**Membrane-enriched proteome of Pseudomonas putida BIRD-1 ΔaepXVW grown on 2-aminoethylphosphonate as phosphorus source versus low phosphate (1 to 201 of 603)**

2-Aminoethylphosphonate (2AEP) is a common natural phosphonate. Bacteria can degrade it through a transaminase and phosphonoacetaldehyde hydrolase, releasing phosphate. This P. putida BIRD-1 mutant lacks the AepXVW ABC transporter for 2AEP. Cells grown on succinate with 2AEP as their only phosphorus source were compared with cells given a low level of phosphate, and a membrane-enriched pellet was analysed from each.

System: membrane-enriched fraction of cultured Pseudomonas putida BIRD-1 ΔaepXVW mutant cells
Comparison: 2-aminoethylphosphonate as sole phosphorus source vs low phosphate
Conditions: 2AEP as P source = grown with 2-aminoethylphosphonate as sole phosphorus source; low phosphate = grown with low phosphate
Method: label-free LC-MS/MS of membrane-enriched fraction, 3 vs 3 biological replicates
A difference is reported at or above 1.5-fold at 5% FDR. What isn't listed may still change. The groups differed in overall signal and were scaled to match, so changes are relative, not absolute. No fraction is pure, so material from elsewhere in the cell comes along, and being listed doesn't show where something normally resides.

Of 1854 proteins compared, 272 were higher and 331 lower in “2AEP as P source” than in “low phosphate”.

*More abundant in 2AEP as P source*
Gene name	Accession	Name	Fold	Replicates agreeing
PPUBIRD1_2809	embl-cds:ADR60422	UDP-glucose 6-dehydrogenase	190x	3/3
PPUBIRD1_3443	embl-cds:ADR61038	Phosphonoacetaldehyde hydrolase	180x	3/3
PPUBIRD1_4372	embl-cds:ADR61945	Exodeoxyribonuclease V, beta subunit	84x	3/3
PPUBIRD1_4459	embl-cds:ADR62030	Probable N-methylproline demethylase	74x	3/3
pnrB	embl-cds:ADR60849		68x	3/3
PPUBIRD1_4733	embl-cds:ADR62291	TldD/PmbA family protein	30x	3/3
PPUBIRD1_0948	embl-cds:ADR58632	Hydro-lyase, Fe-S type, tartrate/fumarate subfamily, alpha subunit	29x	3/3
PPUBIRD1_3025	embl-cds:ADR60636	Hydratase/decarboxylase	28x	3/3
PPUBIRD1_5046	embl-cds:ADR62593	Amidohydrolase 3	23x	3/3
PPUBIRD1_3813	embl-cds:ADR61401	KpsF/GutQ family protein	19x	3/3
nspC	embl-cds:ADR60419		18x	3/3
PPUBIRD1_2116	embl-cds:ADR59756	Helicase conserved C-terminal domain protein	17x	3/3
PPUBIRD1_3837	embl-cds:ADR61424	Beta-lactamase domain protein	16x	3/3
glyA	embl-cds:ADR58052		15x	3/3
PPUBIRD1_1414	embl-cds:ADR59088	Acetyl-coenzyme A synthetase 1	14x	3/3
PPUBIRD1_2115	embl-cds:ADR59755	Hypothetical protein, conserved	12x	3/3
PPUBIRD1_3998	embl-cds:ADR61581	S-formylglutathione hydrolase	11x	3/3
PPUBIRD1_1802	embl-cds:ADR59465	Isocitrate dehydrogenase	11x	3/3
PPUBIRD1_4732	embl-cds:ADR62290	Acyl-CoA dehydrogenase domain-containing protein	11x	3/3
PPUBIRD1_2012	embl-cds:ADR59660	GntR family transcriptional regulator	11x	3/3
PPUBIRD1_0823	embl-cds:ADR58509	Glycosyl transferase, group 1 family protein	11x	3/3
lipA	embl-cds:ADR62145		10x	3/3
PPUBIRD1_4734	embl-cds:ADR62292	Hypothetical protein, conserved	9.6x	3/3
PPUBIRD1_4069	embl-cds:ADR61651	Methyltransferase, CheR-like protein	9.4x	3/3
katA	embl-cds:ADR58212		9.3x	3/3
mnmG	embl-cds:ADR57779		9.2x	3/3
glgA	embl-cds:ADR59438		9.2x	3/3
PPUBIRD1_2249	embl-cds:ADR59885	PAS/PAC sensor hybrid histidine kinase	9.1x	3/3
epd	embl-cds:ADR62306		9.1x	3/3
PPUBIRD1_3297	embl-cds:ADR60896	Hypothetical protein, conserved	8.8x	3/3
PPUBIRD1_3019	embl-cds:ADR60630	Phosphate ABC transporter inner membrane protein	8.6x	3/3
PPUBIRD1_3707	embl-cds:ADR61296	3-oxoacyl-[acyl-carrier-protein] synthase II	8.5x	3/3
PPUBIRD1_1960	embl-cds:ADR59608	Glutathione reductase	8.3x	3/3
hemB	embl-cds:ADR60434		8.2x	3/3
PPUBIRD1_0592	embl-cds:ADR58283	Ethanolamine ammonia lyase large subunit	8x	3/3
PPUBIRD1_3669	embl-cds:ADR61259	O-succinylhomoserine sulfhydrylase	7.9x	3/3
rubB	embl-cds:ADR62654		7.7x	3/3
PPUBIRD1_1779	embl-cds:ADR59442	Glycoside hydrolase 15-related protein	7.7x	3/3
PPUBIRD1_2118	embl-cds:ADR59758	Hypothetical protein, conserved	7.5x	3/3
nudC	embl-cds:ADR59454		7.3x	3/3
PPUBIRD1_2575	embl-cds:ADR60200	Inositol monophosphatase family protein	7.3x	3/3
coaD	embl-cds:ADR62465		7.2x	3/3
edd	embl-cds:ADR58742		7.2x	3/3
aspA	embl-cds:ADR57718		6.9x	3/3
PPUBIRD1_4703	embl-cds:ADR62261	Hypothetical protein, conserved	6.9x	3/3
dnaB	embl-cds:ADR62223		6.7x	3/3
PPUBIRD1_0271	embl-cds:ADR57975	S1 RNA-binding domain-containing protein	6.6x	3/3
PPUBIRD1_1896	embl-cds:ADR59556	Alcohol dehydrogenase	6.6x	3/3
PPUBIRD1_4647	embl-cds:ADR62208	N-acylglucosamine 2-epimerase	6.6x	2/2
PPUBIRD1_3549	embl-cds:ADR61142	Deoxyguanosinetriphosphate triphosphohydrolase-like protein	6.5x	3/3
PPUBIRD1_4067	embl-cds:ADR61649	CheA signal transduction histidine kinase	6.3x	3/3
PPUBIRD1_1946	embl-cds:ADR59594	Non-specific serine/threonine protein kinase	6.3x	3/3
PPUBIRD1_1162	embl-cds:ADR58844	Pyridoxal-phosphate dependent enzyme family protein	5.9x	3/3
PPUBIRD1_1880	embl-cds:ADR59541	Methyltransferase type 12	5.8x	3/3
PPUBIRD1_0788	embl-cds:ADR58474	Hypothetical protein, conserved	5.8x	3/3
dxr	embl-cds:ADR61601		5.7x	3/3
PPUBIRD1_2120	embl-cds:ADR59760	Hypothetical protein, conserved	5.7x	3/3
recD	embl-cds:ADR61944		5.6x	3/3
PPUBIRD1_4394	embl-cds:ADR61967	Glutamyl-Q tRNA(Asp) synthetase	5.6x	3/3
PPUBIRD1_3146	embl-cds:ADR60751	Glutathione S-transferase family protein	5.4x	3/3
thiC	embl-cds:ADR62267		5.3x	3/3
PPUBIRD1_2385	embl-cds:ADR60016	Pirin domain-containing protein	5.3x	3/3
thiG	embl-cds:ADR62446		5.2x	3/3
PPUBIRD1_0754	embl-cds:ADR58440	Isochorismatase superfamily hydrolase	5.1x	3/3
PPUBIRD1_3647	embl-cds:ADR61237	Short-chain dehydrogenase/reductase SDR	5.1x	3/3
PPUBIRD1_0417	embl-cds:ADR58112	Nitrilase/cyanide hydratase and apolipoprotein N-acyltransferase	4.9x	3/3
PPUBIRD1_2047	embl-cds:ADR59694	Hypothetical protein, conserved	4.9x	3/3

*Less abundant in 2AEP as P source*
Symbol	Protein id	Description	Fold	Replicates agreeing
PPUBIRD1_1056	embl-cds:ADR58738	TonB-dependent hemoglobin/transferrin/lactoferrin family receptor	480x	3/3
PPUBIRD1_4625	embl-cds:ADR62186	TonB-dependent copper receptor	470x	2/2
PPUBIRD1_3161	embl-cds:ADR60765	TonB-dependent siderophore receptor	270x	3/3
PPUBIRD1_2431	embl-cds:ADR60059	Hypothetical protein, conserved	240x	3/3
PPUBIRD1_1637	embl-cds:ADR59306	Dipeptidase, putative	170x	3/3
PPUBIRD1_2432	embl-cds:ADR60060	Outer membrane ferric siderophore receptor, putative	140x	3/3
fumC	embl-cds:ADR58679		98x	3/3
fpvA	embl-cds:ADR59302		77x	3/3
PPUBIRD1_0547	embl-cds:ADR58239	Hypothetical protein, conserved	75x	2/2
PPUBIRD1_3328	embl-cds:ADR60925	Spore coat U domain protein	71x	2/2
PPUBIRD1_2697	embl-cds:ADR60320	Putative siderophore receptor	68x	3/3
PPUBIRD1_1225	embl-cds:ADR58907	Dienelactone hydrolase	65x	3/3
aapP	embl-cds:ADR61837		65x	3/3
PPUBIRD1_1069	embl-cds:ADR58751	Porin B	62x	2/2
PPUBIRD1_1784	embl-cds:ADR59447	D-hydantoinase/dihydropyrimidinase	47x	2/2
PPUBIRD1_2577	embl-cds:ADR60202	Outer membrane ferric siderophore receptor, putative	42x	2/2
PPUBIRD1_0451	embl-cds:ADR58145	Binding-protein-dependent transport systems inner membrane component	41x	3/3
PPUBIRD1_4043	embl-cds:ADR61625	Acriflavin resistance protein	40x	2/2
amtB	embl-cds:ADR62576		38x	2/2
PPUBIRD1_0844	embl-cds:ADR58529	Outer membrane porin	38x	2/2
PPUBIRD1_0323	embl-cds:ADR58024	Glycine betaine/L-proline ABC transporter, ATP-binding subunit	36x	3/3
PPUBIRD1_0450	embl-cds:ADR58144	Polyamine ABC transporter, periplasmic polyamine-binding protein	35x	3/3
PPUBIRD1_0936	embl-cds:ADR58620	Extracellular solute-binding protein	29x	3/3
PPUBIRD1_3436	embl-cds:ADR61031	Acetyl-CoA acetyltransferase	24x	2/2
PPUBIRD1_4626	embl-cds:ADR62187	Hypothetical protein, conserved	22x	2/2
PPUBIRD1_4160	embl-cds:ADR61739	Major facilitator superfamily metabolite/H(+) symporter	17x	3/3
PPUBIRD1_0119	embl-cds:ADR57828	Putative lipoprotein	16x	3/3
PPUBIRD1_0888	embl-cds:ADR58572	Hypothetical protein, conserved	16x	2/2
PPUBIRD1_1121	embl-cds:ADR58803	Extracellular solute-binding protein	16x	3/3
PPUBIRD1_3958	embl-cds:ADR61541	Hypothetical protein, conserved	15x	2/2
PPUBIRD1_4658	embl-cds:ADR62219	Azurin	15x	2/2
PPUBIRD1_3798	embl-cds:ADR61386	Hypothetical protein, conserved	15x	3/3
hupA	embl-cds:ADR62653		15x	3/3
PPUBIRD1_3225	embl-cds:ADR60824	Glutaminase-asparaginase	13x	3/3
PPUBIRD1_1688	embl-cds:ADR59355	Hypothetical protein, conserved	13x	3/3
bioH	embl-cds:ADR58096		13x	3/3
PPUBIRD1_1441	embl-cds:ADR59114	2-oxoisovalerate dehydrogenase subunit alpha	12x	3/3
PPUBIRD1_2728	embl-cds:ADR60349	Transcriptional regulator MvaT, P16 subunit, putative	12x	3/3
PPUBIRD1_0724	embl-cds:ADR58411	Hypothetical protein, conserved	12x	2/2
PPUBIRD1_4316	embl-cds:ADR61891	Homogentisate 1,2-dioxygenase	12x	2/2
algN	embl-cds:ADR61709		12x	2/2
PPUBIRD1_0698	embl-cds:ADR58386	Malate dehydrogenase	11x	3/3
PPUBIRD1_0593	embl-cds:ADR58284	Ethanolamine transporter	11x	3/3
PPUBIRD1_3954	embl-cds:ADR61537	Hypothetical protein, conserved	11x	3/3
PPUBIRD1_0456	embl-cds:ADR58150	Hypothetical protein, conserved	11x	3/3
PPUBIRD1_1788	embl-cds:ADR59451	Lipocalin family protein	10x	2/2
ntrB	embl-cds:ADR62390		9.6x	3/3
potF_2	embl-cds:ADR62524		9.3x	3/3
aapJ	embl-cds:ADR61840		9.2x	3/3
PPUBIRD1_4044	embl-cds:ADR61626	Efflux transporter, RND family, MFP subunit	9.1x	3/3
PPUBIRD1_3891	embl-cds:ADR61477	ABC-type Fe3+ transport system periplasmic component-like protein	9.1x	3/3
PPUBIRD1_0251	embl-cds:ADR57956	Cystine transporter subunit	8.9x	3/3
PPUBIRD1_3811	embl-cds:ADR61399	3-deoxy-D-manno-octulosonate cytidylyltransferase	8.8x	3/3
PPUBIRD1_4072	embl-cds:ADR61654	Hypothetical protein, conserved	8.7x	3/3
PPUBIRD1_4385	embl-cds:ADR61958	TfoX domain-containing protein	8.4x	3/3
PPUBIRD1_3806	embl-cds:ADR61394	Polysaccharide export protein	8.3x	3/3
PPUBIRD1_0993	embl-cds:ADR58676	Hypothetical protein, conserved	8.2x	3/3
PPUBIRD1_4365	embl-cds:ADR61939	Methylmalonate-semialdehyde dehydrogenase	8.2x	3/3
PPUBIRD1_2179	embl-cds:ADR59817	Hypothetical protein, conserved	8x	3/3
glnK	embl-cds:ADR62577		7.9x	3/3
potF	embl-cds:ADR62523		7.7x	3/3
PPUBIRD1_0600	embl-cds:ADR58291	MORN repeat-containing protein	7.7x	2/2
PPUBIRD1_1119	embl-cds:ADR58801	Polar amino acid ABC transporter, inner membrane subunit	7.5x	3/3
PPUBIRD1_1287	embl-cds:ADR58967	Hypothetical protein, conserved	7.5x	3/3
PPUBIRD1_0755	embl-cds:ADR58441	Hypothetical protein, conserved	7.3x	2/2
PPUBIRD1_2597	embl-cds:ADR60222	Glycosyl transferase, putative	7.2x	3/3
ntrC	embl-cds:ADR62391		7.1x	3/3

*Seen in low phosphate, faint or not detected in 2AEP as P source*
Symbol	Accession	Protein	Replicates detected
PPUBIRD1_1639	embl-cds:ADR59308	RND efflux transporter	3/3
PPUBIRD1_1980	embl-cds:ADR59628	Periplasmic solute binding protein	3/3
PPUBIRD1_1636	embl-cds:ADR59305	Aminotransferase, class V	3/3
PPUBIRD1_1611	embl-cds:ADR59281	Siderophore biosynthesis protein	3/3
bkdB	embl-cds:ADR59112		3/3
PPUBIRD1_1977	embl-cds:ADR59625	Hypothetical protein, conserved	3/3
PPUBIRD1_1626	embl-cds:ADR59296	Diaminobutyrate--2-oxoglutarate aminotransferase	3/3
PPUBIRD1_0548	embl-cds:ADR58240	Efflux ABC transporter ATP-binding protein	3/3
PPUBIRD1_0325	embl-cds:ADR58026	Glycine betaine/L-proline ABC transporter, periplasmic binding protein	3/3
sodA	embl-cds:ADR58681		3/3
PPUBIRD1_4631	embl-cds:ADR62192	ABC transporter related protein	3/3
PPUBIRD1_3389	embl-cds:ADR60984	Extracellular solute-binding protein, family 1	3/3
PPUBIRD1_2986	embl-cds:ADR60598	Hypothetical protein, conserved	3/3
PPUBIRD1_1638	embl-cds:ADR59307	Hypothetical protein, conserved	3/3
PPUBIRD1_2789	embl-cds:ADR60405	Hypothetical protein, conserved	3/3
PPUBIRD1_2915	embl-cds:ADR60527	Hypothetical protein, conserved	3/3
PPUBIRD1_2426	embl-cds:ADR60054	TonB-dependent siderophore receptor	3/3
ampC	embl-cds:ADR60470		3/3
PPUBIRD1_4494	embl-cds:ADR62063	Putative type IV secretion system protein DotC	3/3
PPUBIRD1_2988	embl-cds:ADR60600	Hypothetical protein, conserved	3/3
rpoZ	embl-cds:ADR62641		3/3
PPUBIRD1_3054	embl-cds:ADR60662	Cyclic di-GMP-binding protein	3/3
pvdE	embl-cds:ADR59303		3/3
PPUBIRD1_1985	embl-cds:ADR59633	L-ornithine N5-oxygenase	3/3
PPUBIRD1_1563	embl-cds:ADR59233	Nucleoside-binding outer membrane protein-like protein	3/3
PPUBIRD1_2884	embl-cds:ADR60496	Hypothetical protein, conserved	3/3
fadD	embl-cds:ADR61033		3/3
PPUBIRD1_0294	embl-cds:ADR57997	TonB-dependent siderophore receptor	3/3
PPUBIRD1_4504	embl-cds:ADR62073	Putative type IV secretion system protein IcmE/DotG	3/3
PPUBIRD1_1635	embl-cds:ADR59304	Hypothetical protein, conserved	3/3
PPUBIRD1_0308	embl-cds:ADR58011	Amino acid ABC transporter, periplasmic amino acid-binding protein	3/3
PPUBIRD1_3558	embl-cds:ADR61151	Nitrate-binding protein NasS, putative	3/3
PPUBIRD1_0086	embl-cds:ADR57795	General substrate transporter	3/3
PPUBIRD1_4061	embl-cds:ADR61643	Putative lipoprotein	3/3
aapQ	embl-cds:ADR61839		3/3
PPUBIRD1_1628	embl-cds:ADR59298	Tyrocidine synthase 3	3/3
lnt	embl-cds:ADR62136		3/3
PPUBIRD1_2987	embl-cds:ADR60599	Transglutaminase-like domain-containing protein	3/3
PPUBIRD1_0190	embl-cds:ADR57898	TonB-dependent siderophore receptor	3/3
PPUBIRD1_4772	embl-cds:ADR62327	Hypothetical protein, conserved	3/3
PPUBIRD1_4991	embl-cds:ADR62539	Iron ABC transporter, periplasmic iron-binding protein, putative	3/3
PPUBIRD1_4389	embl-cds:ADR61962	Periplasmic binding protein	3/3
PPUBIRD1_1839	embl-cds:ADR59502	Periplasmic binding protein, putative	3/3
PPUBIRD1_4422	embl-cds:ADR61995	Hypothetical protein, conserved	3/3
PPUBIRD1_0701	embl-cds:ADR58389	Homocysteine S-methyltransferase family protein	3/3
PPUBIRD1_1407	embl-cds:ADR59081	Hypothetical protein, conserved	3/3
PPUBIRD1_3633	embl-cds:ADR61223	BNR domain-containing protein	3/3
fliO	embl-cds:ADR59174		3/3
PPUBIRD1_4396	embl-cds:ADR61969	Multi-sensor signal transduction histidine kinase	3/3
PPUBIRD1_2873	embl-cds:ADR60485	Undecaprenyl-diphosphatase	3/3
PPUBIRD1_4889	embl-cds:ADR62442	Nucleoside-triphosphatase	3/3
PPUBIRD1_0666	embl-cds:ADR58356	ABC transporter related protein	3/3
PPUBIRD1_0935	embl-cds:ADR58619	Extracellular solute-binding protein	3/3
PPUBIRD1_0787	embl-cds:ADR58473	Hypothetical protein, conserved	3/3
ureC	embl-cds:ADR60501		3/3
PPUBIRD1_0140	embl-cds:ADR57849	NLPA lipoprotein	3/3
PPUBIRD1_1979	embl-cds:ADR59627	ABC transporter related protein	3/3
PPUBIRD1_0476	embl-cds:ADR58170	Hypothetical protein, conserved	3/3
PPUBIRD1_3876	embl-cds:ADR61462	Substrate-binding region of ABC-type glycine betaine transport system	3/3
PPUBIRD1_2236	embl-cds:ADR59872	Substrate-binding region of ABC-type glycine betaine transport system	3/3
PPUBIRD1_4888	embl-cds:ADR62441	Hypothetical protein, conserved	3/3
PPUBIRD1_4998	embl-cds:ADR62546	Hypothetical protein, conserved	3/3
PPUBIRD1_3456	embl-cds:ADR61051	Periplasmic polyamine-binding protein, putative	3/3
PPUBIRD1_2269	embl-cds:ADR59904	Hypothetical protein, conserved	3/3
PPUBIRD1_4495	embl-cds:ADR62064	Putative lipoprotein	3/3
PPUBIRD1_2910	embl-cds:ADR60522	Hypothetical protein, conserved	3/3
PPUBIRD1_1627	embl-cds:ADR59297	SyrP protein, putative	3/3

Phosphonoacetaldehyde hydrolase, the C–P bond-cleaving enzyme of 2AEP breakdown, is among the most strongly increased proteins. Many TonB-dependent siderophore and metal receptors, FpvA, siderophore biosynthesis proteins and the iron-independent fumarase FumC are much lower or not detected with 2AEP, which suggests the cultures differed in iron status. The ammonium transporter AmtB and several amino acid and polyamine uptake systems are also lower. Because the fraction is a crude membrane pellet with cytoplasmic carry-over, some shifts may partly reflect differences in fractionation.